## Oryza sativa P0702B09.41-1 – Os01g0807900 protein

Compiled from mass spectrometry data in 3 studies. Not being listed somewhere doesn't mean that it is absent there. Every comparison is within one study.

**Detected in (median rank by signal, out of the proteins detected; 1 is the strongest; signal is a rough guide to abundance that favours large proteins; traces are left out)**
• leaf; #2300 of 7800 (3 studies, 1600 to 3800)
• seed; #4000 of 6000 (1 study)

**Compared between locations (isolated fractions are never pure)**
• seed vs leaf [Oryza sativa]: 3.8× lower (n=3)